# CCDC57 – Coiled-coil domain-containing protein 57, Homo sapiens [Q2TAC2]

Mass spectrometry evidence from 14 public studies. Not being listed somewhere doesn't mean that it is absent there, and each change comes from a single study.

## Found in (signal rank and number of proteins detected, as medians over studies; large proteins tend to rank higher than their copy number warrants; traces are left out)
testis  no. 180 of 2000 (1 study)
tumor interstitial fluid  no. 200 of 2200 (1 study)
urinary bladder  no. 420 of 1600 (1 study)
Mast97 cells  no. 1300 of 8700 (1 study)
MAST109 cells  no. 1300 of 8700 (1 study)
KCNR cells  no. 1700 of 8700 (1 study)
SEM cells  no. 2100 of 8100 (1 study)
chorionic villi  no. 960 of 1500 (1 study)
decidua  no. 1100 of 1900 (1 study)
bronchoalveolar lavage fluid  no. 3100 of 4600 (1 study)
SUM159PT cells  no. 5000 of 7200 (1 study)

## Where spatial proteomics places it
cytosol  NCI-H1975 cells
centrosome  HEK293 cells

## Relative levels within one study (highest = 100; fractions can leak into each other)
P12-ICHIKAWA cells 100, COG-LL-317 cells 95, MOLT-17 cells 82, CCRF-HSB-2 cells 80, down to NALM-16 cells 20

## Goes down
EBV infection (2 days) vs uninfected — primary B cells isolated from human peripheral blood and cultured — 1.5× (n=3)

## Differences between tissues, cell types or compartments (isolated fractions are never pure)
FOXJ1-positive vs FOXJ1-negative epithelium — laser-microdissected epithelial cells from human fallopian tube lesions and high-grade serous carcinoma — 2.7× higher (n=25)